## Proteome changes in immortalized mouse macrophages primed with Pam3CSK4 and then transfected with Kdo2-lipid A [1-162 of 975]

Immortalized mouse bone-marrow-derived macrophages were primed for 6 hours with the TLR2 agonist Pam3CSK4 and then transfected with 1 ng/mL Kdo2-lipid A for a further 24 hours. They were compared with unstimulated cells. This two-step protocol is used to activate the caspase-11 (non-canonical) inflammasome, which senses cytosolic lipid A. The comparison captures the combined effects of priming and cytosolic lipid A.

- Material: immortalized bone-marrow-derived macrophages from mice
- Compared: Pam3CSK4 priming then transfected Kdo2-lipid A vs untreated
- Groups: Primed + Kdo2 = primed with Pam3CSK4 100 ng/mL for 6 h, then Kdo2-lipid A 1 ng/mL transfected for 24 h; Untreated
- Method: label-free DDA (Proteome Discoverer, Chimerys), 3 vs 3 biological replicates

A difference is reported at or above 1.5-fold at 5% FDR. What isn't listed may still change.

Of 4231 proteins tested, 458 were higher and 517 lower in “Primed + Kdo2” than in “Untreated”.

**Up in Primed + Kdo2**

| gene name | accession | description | fold | q |
| --- | --- | --- | --- | --- |
| Saa3 | P04918 | Serum amyloid A-3 protein | 72-fold | 0.0002 |
| Cpd | O89001 | Carboxypeptidase D | 28-fold | 0.04 |
| Isg20 | Q9JL16 | Interferon-stimulated gene 20 kDa protein | 19-fold | 0.0002 |
| Ifit1 | Q64282 | Antiviral innate immune response effector IFIT1 | 19-fold | 1e-05 |
| Ifit2 | Q64112 | Interferon-induced protein with tetratricopeptide repeats 2 | 19-fold | 4e-05 |
| Pyhin1 | Q8BV49 | Pyrin and HIN domain-containing protein 1 | 16-fold | 4e-06 |
| Gbp7 | Q91Z40 | Guanylate-binding protein 7 | 16-fold | 0.0001 |
| Igtp | Q9DCE9 | Immunity-related GTPase family M protein 3 | 14-fold | 0.0005 |
| Acod1 | P54987 | Cis-aconitate decarboxylase | 13-fold | 2e-06 |
| Upp1 | P52624 | Uridine phosphorylase 1 | 10-fold | 0.002 |
| Aoah | O35298 | Acyloxyacyl hydrolase | 10-fold | 0.02 |
| Pstpip2 | Q99M15 | Proline-serine-threonine phosphatase-interacting protein 2 | 9.6-fold | 0.002 |
| Cmc2 | Q8K199 | COX assembly mitochondrial protein 2 homolog | 9.5-fold | 0.002 |
| Il1b | P10749 | Interleukin-1 beta | 8.5-fold | 0.0002 |
| Dok3 | Q9QZK7 | Docking protein 3 | 8.1-fold | 0.001 |
| Ube2d2 | P62838 | Ubiquitin-conjugating enzyme E2 D2 | 8-fold | 0.005 |
| Glrx | Q9QUH0 | Glutaredoxin-1 | 7.9-fold | 2e-06 |
| Arglu1 | Q3UL36 | Arginine and glutamate-rich protein 1 | 7.5-fold | 0.006 |
| S100a6 | P14069 | Protein S100-A6 | 7.4-fold | 3e-06 |
| Tdrd7 | Q8K1H1 | Tudor domain-containing protein 7 | 7.3-fold | 0.04 |
| Mettl1 | Q9Z120 | tRNA (guanine-N(7)-)-methyltransferase | 7.1-fold | 0.003 |
| Cmpk2 | Q3U5Q7 | UMP-CMP kinase 2, mitochondrial | 7-fold | 2e-06 |
| Isg15 | Q64339 | Ubiquitin-like protein ISG15 | 6.6-fold | 5e-05 |
| Trmt10a | Q8C1Z8 | tRNA methyltransferase 10 homolog A | 6.5-fold | 0.002 |
| Ifih1 | Q8R5F7 | Interferon-induced helicase C domain-containing protein 1 | 6.2-fold | 1e-05 |
| Slc15a3 | Q8BPX9 | Solute carrier family 15 member 3 | 6.1-fold | 0.004 |
| Oasl1 | Q8VI94 | 2'-5'-oligoadenylate synthase-like protein 1 | 6-fold | 0.0003 |
| Nlrc4 | Q3UP24 | NLR family CARD domain-containing protein 4 | 5.8-fold | 0.01 |
| Akt1s1 | Q9D1F4 | Proline-rich AKT1 substrate 1 | 5.8-fold | 0.002 |
| Dpcd | Q8BPA8 | Protein DPCD | 5.7-fold | 0.002 |
| Diaph2 | O70566 | Protein diaphanous homolog 2 | 5.7-fold | 0.01 |
| Adrm1 | Q9JKV1 | Proteasomal ubiquitin receptor ADRM1 | 5.5-fold | 7e-05 |
| Kctd12 | Q6WVG3 | BTB/POZ domain-containing protein KCTD12 | 5.4-fold | 1e-05 |
| Il1rn | P25085 | Interleukin-1 receptor antagonist protein | 5.4-fold | 8e-05 |
| Coro2a | Q8C0P5 | Coronin-2A | 5.2-fold | 0.001 |
| Ptma | P26350 | Prothymosin alpha | 5.1-fold | 3e-05 |
| Phip | Q8VDD9 | PH-interacting protein | 5-fold | 0.009 |
| Mlkl | Q9D2Y4 | Mixed lineage kinase domain-like protein | 5-fold | 1e-05 |
| Rpn2 | Q9DBG6 | Dolichyl-diphosphooligosaccharide--protein glycosyltransferase subunit 2 | 4.9-fold | 0.03 |
| Ell | O08856 | RNA polymerase II elongation factor ELL | 4.6-fold | 0.02 |

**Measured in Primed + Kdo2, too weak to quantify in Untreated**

| gene | accession | description | replicates detected |
| --- | --- | --- | --- |
| Ccl2 | P10148 | C-C motif chemokine 2 | 3/3 |
| Irak3 | Q8K4B2 | Interleukin-1 receptor-associated kinase 3 | 3/3 |
| Tgtp2 | Q3T9E4 | T-cell-specific guanine nucleotide triphosphate-binding protein 2 | 3/3 |
| Hmmr | Q00547 | Hyaluronan mediated motility receptor | 3/3 |
| Cxcl10 | P17515 | C-X-C motif chemokine 10 | 3/3 |
| Aptx | Q7TQC5 | Aprataxin | 3/3 |
| Tubb2b | Q9CWF2 | Tubulin beta-2B chain | 3/3 |
| Nckap5l | Q6GQX2 | Nck-associated protein 5-like | 3/3 |
| Mtmr2 | Q9Z2D1 | Phosphatidylinositol-3,5-bisphosphate 3-phosphatase MTMR2 | 3/3 |
| Zbp1 | Q9QY24 | Z-DNA-binding protein 1 | 3/3 |
| Trafd1 | Q3UDK1 | TRAF-type zinc finger domain-containing protein 1 | 3/3 |
| Usp18 | Q9WTV6 | Ubl carboxyl-terminal hydrolase 18 | 3/3 |
| Dctn5 | Q9QZB9 | Dynactin subunit 5 | 3/3 |
| Itch | Q8C863 | E3 ubiquitin-protein ligase Itchy | 3/3 |
| Pilra | Q2YFS3 | Paired immunoglobulin-like type 2 receptor alpha | 3/3 |
| Il1a | P01582 | Interleukin-1 alpha | 3/3 |
| Mical3 | Q8CJ19 | [F-actin]-monooxygenase MICAL3 | 3/3 |
| Eaf1 | Q9D4C5 | ELL-associated factor 1 | 3/3 |
| Gm12250 | Q0GUM3 | Interferon-gamma-inducible GTPase 10 | 3/3 |
| Bacc1 | Q9DCT6 | BPTF-associated chromatin complex component 1 | 3/3 |
| Zfp36 | P22893 | mRNA decay activator protein ZFP36 | 3/3 |
| Pfkfb2 | P70265 | 6-phosphofructo-2-kinase/fructose-2,6-bisphosphatase 2 | 3/3 |
| Zmym4 | A2A791 | Zinc finger MYM-type protein 4 | 3/3 |
| Chek1 | O35280 | Serine/threonine-protein kinase Chk1 | 3/3 |
| Tnfrsf1b | P25119 | Tumor necrosis factor receptor superfamily member 1B | 3/3 |
| Gtpbp2 | Q3UJK4 | GTP-binding protein 2 | 3/3 |
| Serpinb2 | P12388 | Plasminogen activator inhibitor 2, macrophage | 3/3 |
| Atp6v0a2 | P15920 | V-type proton ATPase 116 kDa subunit a 2 | 3/3 |
| Septin10 | Q8C650 | Septin-10 | 3/3 |
| Tia1 | P52912 | Cytotoxic granule associated RNA binding protein TIA1 | 3/3 |
| Cacul1 | Q8R0X2 | CDK2-associated and cullin domain-containing protein 1 | 3/3 |
| Otud5 | Q3U2S4 | OTU domain-containing protein 5 | 3/3 |
| Gdap2 | Q9DBL2 | Ganglioside-induced differentiation-associated protein 2 | 3/3 |
| Med19 | Q8C1S0 | Mediator of RNA polymerase II transcription subunit 19 | 3/3 |
| Zcchc9 | Q8R1J3 | Zinc finger CCHC domain-containing protein 9 | 3/3 |
| Ccdc97 | Q9DBT3 | Coiled-coil domain-containing protein 97 | 3/3 |
| Mif4gd | Q3UBZ5 | MIF4G domain-containing protein | 3/3 |
| Secisbp2l | Q6A098 | Selenocysteine insertion sequence-binding protein 2-like | 3/3 |
| Znf787 | Q8BIF9 | Zinc finger protein 787 | 3/3 |
| Crtc3 | Q91X84 | CREB-regulated transcription coactivator 3 | 3/3 |
| Nudt1 | P53368 | Oxidized purine nucleoside triphosphate hydrolase | 3/3 |

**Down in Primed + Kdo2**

| gene | accession | name | fold | q |
| --- | --- | --- | --- | --- |
| Clec10a | P49300 | C-type lectin domain family 10 member A | 14-fold | 4e-05 |
| Lrrc58 | Q3UGP9 | Leucine-rich repeat-containing protein 58 | 12-fold | 0.0009 |
| Acsf3 | Q3URE1 | Malonate--CoA ligase ACSF3, mitochondrial | 11-fold | 0.01 |
| Ndrg2 | Q9QYG0 | Protein NDRG2 | 9.8-fold | 0.0009 |
| Ndufs4 | Q9CXZ1 | NADH dehydrogenase [ubiquinone] iron-sulfur protein 4, mitochondrial | 9.8-fold | 0.008 |
| Sars2 | Q9JJL8 | Serine--tRNA ligase, mitochondrial | 9.8-fold | 0.002 |
| Pola1 | P33609 | DNA polymerase alpha catalytic subunit | 7.9-fold | 0.0004 |
| Alcam | Q61490 | CD166 antigen | 7.7-fold | 0.001 |
| Znf830 | Q8R1N0 | Zinc finger protein 830 | 7.4-fold | 0.001 |
| Wdhd1 | P59328 | WD repeat and HMG-box DNA-binding protein 1 | 7.3-fold | 0.0002 |
| Timm50 | Q9D880 | Mitochondrial import inner membrane translocase subunit TIM50 | 7.3-fold | 0.01 |
| Dcaf5 | Q80T85 | DDB1- and CUL4-associated factor 5 | 7.2-fold | 0.04 |
| Ndufa9 | Q9DC69 | NADH dehydrogenase [ubiquinone] 1 alpha subcomplex subunit 9, mitochondrial | 6.3-fold | 0.0005 |
| Kdm5c | P41230 | Lysine-specific demethylase 5C | 6.1-fold | 0.005 |
| Mob4 | Q6PEB6 | MOB-like protein phocein | 6-fold | 0.04 |
| Plau | P06869 | Urokinase-type plasminogen activator | 5.9-fold | 5e-05 |
| Thtpa | Q8JZL3 | Thiamine-triphosphatase | 5.7-fold | 0.004 |
| Tsfm | Q9CZR8 | Elongation factor Ts, mitochondrial | 5.5-fold | 0.005 |
| Map2k7 | Q8CE90 | Dual specificity mitogen-activated protein kinase kinase 7 | 5.5-fold | 0.001 |
| Emb | P21995 | Embigin | 5.3-fold | 0.0003 |
| Shcbp1 | Q9Z179 | SHC SH2 domain-binding protein 1 | 5.2-fold | 0.003 |
| Fuca1 | Q99LJ1 | Tissue alpha-L-fucosidase | 5.2-fold | 0.003 |
| Atp5pd | Q9DCX2 | ATP synthase peripheral stalk subunit d, mitochondrial | 5.1-fold | 0.0001 |
| Klhl9 | Q6ZPT1 | Kelch-like protein 9 | 5-fold | 0.002 |
| Pex7 | P97865 | Peroxisomal targeting signal 2 receptor | 5-fold | 0.005 |
| Pccb | Q99MN9 | Propionyl-CoA carboxylase beta chain, mitochondrial | 5-fold | 0.004 |
| Ly9 | Q01965 | T-lymphocyte surface antigen Ly-9 | 5-fold | 0.03 |
| Taf6l | Q8R2K4 | TAF6-like RNA polymerase II p300/CBP-associated factor-associated factor 65 kDa subunit 6L | 4.9-fold | 0.03 |
| Mrps10 | Q80ZK0 | Small ribosomal subunit protein uS10m | 4.8-fold | 0.05 |
| Mtdh | Q80WJ7 | Protein LYRIC | 4.7-fold | 0.006 |
| Slc25a12 | Q8BH59 | Electrogenic aspartate/glutamate antiporter SLC25A12, mitochondrial | 4.7-fold | 0.01 |
| Tp53bp1 | P70399 | TP53-binding protein 1 | 4.7-fold | 0.02 |
| Mrpl14 | Q9D1I6 | Large ribosomal subunit protein uL14m | 4.6-fold | 0.007 |
| Bnip3 | O55003 | BCL2/adenovirus E1B 19 kDa protein-interacting protein 3 | 4.5-fold | 0.002 |
| Nme4 | Q9WV84 | Nucleoside diphosphate kinase, mitochondrial | 4.4-fold | 0.003 |
| Kif11 | Q6P9P6 | Kinesin-like protein KIF11 | 4.3-fold | 0.005 |
| Ifi205a | Q8CGE8 | Interferon-activable protein 205-A | 4.3-fold | 0.01 |
| Tmlhe | Q91ZE0 | Trimethyllysine dioxygenase, mitochondrial | 4.2-fold | 0.04 |
| Hps5 | P59438 | BLOC-2 complex member HPS5 | 4.1-fold | 0.01 |
| Ndufs1 | Q91VD9 | NADH-ubiquinone oxidoreductase 75 kDa subunit, mitochondrial | 4.1-fold | 3e-06 |

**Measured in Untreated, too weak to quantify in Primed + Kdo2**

| gene | accession | description | replicates detected |
| --- | --- | --- | --- |
| Slc38a7 | Q8BWH0 | Sodium-coupled neutral amino acid transporter 7 | 3/3 |
| Q922M7 | Q922M7 | Ashwin | 3/3 |
| Hpgd | Q8VCC1 | 15-hydroxyprostaglandin dehydrogenase [NAD(+)] | 3/3 |
| Dcaf8 | Q8N7N5 | DDB1- and CUL4-associated factor 8 | 3/3 |
| Mrpl47 | Q8K2Y7 | Large ribosomal subunit protein uL29m | 3/3 |
| Med12 | A2AGH6 | Mediator of RNA polymerase II transcription subunit 12 | 3/3 |
| E2f4 | Q8R0K9 | Transcription factor E2F4 | 3/3 |
| Pofut1 | Q91ZW2 | GDP-fucose protein O-fucosyltransferase 1 | 3/3 |
| Nsd2 | Q8BVE8 | Histone-lysine N-methyltransferase NSD2 | 3/3 |
| Stx6 | Q9JKK1 | Syntaxin-6 | 3/3 |
| Tmod1 | P49813 | Tropomodulin-1 | 3/3 |
| Syngr1 | O55100 | Synaptogyrin-1 | 3/3 |
| Eif4ebp2 | P70445 | Eukaryotic translation initiation factor 4E-binding protein 2 | 3/3 |
| P4ha2 | Q60716 | Prolyl 4-hydroxylase subunit alpha-2 | 3/3 |
| Mrps7 | Q80X85 | Small ribosomal subunit protein uS7m | 3/3 |
| Sfxn1 | Q99JR1 | Sideroflexin-1 | 3/3 |
| Unc93b1 | Q8VCW4 | Protein unc-93 homolog B1 | 3/3 |
| Cks1b | P61025 | Cyclin-dependent kinases regulatory subunit 1 | 3/3 |
| Arid4b | A2CG63 | AT-rich interactive domain-containing protein 4B | 3/3 |
| Pam16 | Q9CQV1 | Mitochondrial import inner membrane translocase subunit TIM16 | 3/3 |
| Tubgcp6 | G5E8P0 | Gamma-tubulin complex component 6 | 3/3 |
| Nfatc1 | O88942 | Nuclear factor of activated T-cells, cytoplasmic 1 | 3/3 |
| Pex3 | Q9QXY9 | Peroxisomal biogenesis factor 3 | 3/3 |
| Rbfa | Q6P3B9 | Putative ribosome-binding factor A, mitochondrial | 3/3 |
| Gas6 | Q61592 | Growth arrest-specific protein 6 | 3/3 |
| Ftsj1 | Q8CBC7 | tRNA (cytidine(32)/guanosine(34)-2'-O)-methyltransferase | 3/3 |
| Rmdn1 | Q9DCV4 | Regulator of microtubule dynamics protein 1 | 3/3 |
| Mrrf | Q9D6S7 | Ribosome-recycling factor, mitochondrial | 3/3 |
| Unc119b | Q8C4B4 | Protein unc-119 homolog B | 3/3 |
| Rxrb | P28704 | Retinoic acid receptor RXR-beta | 3/3 |
| Rdh13 | Q8CEE7 | Retinol dehydrogenase 13 | 3/3 |
| Mrpl23 | O35972 | Large ribosomal subunit protein uL23m | 3/3 |
| Hras | Q61411 | GTPase HRas | 3/3 |
| Trub1 | Q8C0D0 | Pseudouridylate synthase TRUB1 | 3/3 |
| Ndufb5 | Q9CQH3 | NADH dehydrogenase [ubiquinone] 1 beta subcomplex subunit 5, mitochondrial | 3/3 |
| Apobec1 | P51908 | C->U-editing enzyme APOBEC-1 | 3/3 |
| Zmat3 | O54836 | Zinc finger matrin-type protein 3 | 3/3 |
| Dctd | Q8K2D6 | Deoxycytidylate deaminase | 3/3 |
| Arrdc1 | Q99KN1 | Arrestin domain-containing protein 1 | 3/3 |
| Eef2k | O08796 | Eukaryotic elongation factor 2 kinase | 3/3 |
| Polr3e | Q9CZT4 | DNA-directed RNA polymerase III subunit RPC5 | 3/3 |

A broad interferon response dominates: ISG15, IFIT1 and IFIT2, ISG20, GBP7, MDA5 and Oasl1 rise, and CXCL10, ZBP1, USP18 and CCL2 are detected only in stimulated cells. IL-1β, NLRC4 and acyloxyacyl hydrolase (AOAH, the enzyme that removes secondary acyl chains from lipid A) also increase. Several respiratory-chain proteins, mitochondrial translation proteins and a mitochondrial import protein (Ndufs4, Ndufa9, Atp5pd, Sars2, Tsfm, Timm50) decrease.